Title: glyA – Serine hydroxymethyltransferase in Staphylococcus aureus

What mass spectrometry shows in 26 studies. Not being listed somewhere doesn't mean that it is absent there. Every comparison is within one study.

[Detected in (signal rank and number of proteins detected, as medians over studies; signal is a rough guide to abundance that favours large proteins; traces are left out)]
cultured cells: no. 180 of 1300 (22 studies, middle half 140 to 240)

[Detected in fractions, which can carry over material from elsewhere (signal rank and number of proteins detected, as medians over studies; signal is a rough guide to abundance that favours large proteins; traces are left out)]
cultured cells, cytoplasm: no. 110 of 730 (1 study)
cultured cells, cell surface: no. 150 of 660 (2 studies, 71 to 220)
cultured cells, culture medium: no. 190 of 1000 (2 studies, 130 to 240)

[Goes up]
sorafenib-resistant isolate (1st) vs wild type — Staphylococcus aureus NCTC 8325 cells grown in B medium — 1.6x (n=4)
sorafenib-resistant isolate (2nd) vs wild type — Staphylococcus aureus NCTC 8325 cells grown in B medium — 1.6x (n=4)
Stk1 (pknB) disruption vs control sdrE disruption — Staphylococcus aureus USA300 JE2 transposon mutants grown overnight in Todd Hewitt broth — 1.8x (n=4)
monensin-resistant mutant 1 vs susceptible parent strain — Staphylococcus aureus USA300 JE2 strains grown in Mueller-Hinton broth — 1.5x (n=2)
growth on bovine serum vs growth on BHI — Staphylococcus aureus JE2 (MRSA) cultures grown on agar — 2.9x (n=5)
growth in milk vs growth on BHI — Staphylococcus aureus JE2 (MRSA) cultures grown on agar — 2x (n=5)

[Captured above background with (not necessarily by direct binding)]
PL3 probe enrichment vs DMSO, both with Staudinger ligation — probe-labelled proteins enriched from live Staphylococcus aureus USA300 TnpdxS cells — 2.1x (n=3)

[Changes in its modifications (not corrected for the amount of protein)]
Y51 phosphorylation (Q2FWE5): stp deletion vs wild type — Staphylococcus aureus cultures exposed to acidic DMEM — 3.7x lower (n=4)
Y51 phosphorylation (Q2FWE5): pknB deletion vs wild type — Staphylococcus aureus cultures exposed to acidic DMEM — 2.6x lower (n=4)
Y51 phosphorylation (Q2FWE5): acidic pH 5.5 vs pH 7.4, wild type — Staphylococcus aureus NCTC 8325 cells — 8.3x higher (n=4)